# Sus scrofa HCLS1 binding protein 3 (HS1BP3)

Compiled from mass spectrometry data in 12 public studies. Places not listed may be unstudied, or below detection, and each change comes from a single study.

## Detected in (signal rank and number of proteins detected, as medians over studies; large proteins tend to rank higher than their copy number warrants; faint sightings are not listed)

pancreas	#2000 of 6900 (1 study)
kidney	#1600 of 3300 (1 study)
heart left ventricle	#1700 of 3500 (1 study)
endometrium	#2200 of 5100 (1 study)
liver	#2500 of 5600 (1 study)
right ventricle	#2400 of 5000 (1 study)
left ventricle	#2400 of 5000 (1 study)
cerebral cortex	#2500 of 4600 (1 study)
left atrium	#2800 of 5200 (1 study)
right atrium	#2800 of 5200 (1 study)
caudate nucleus	#2900 of 5100 (1 study)
pancreatic ductal organoids	#3700 of 8300 (1 study)
lung	#2900 of 4600 (1 study)
lung	#3400 of 6100 (1 study)
pituitary gland	#4100 of 6400 (1 study)

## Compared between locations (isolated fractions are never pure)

gastrointestinal mucus of adult pig; jejunum vs proximal colon: 1.4× higher (n=3)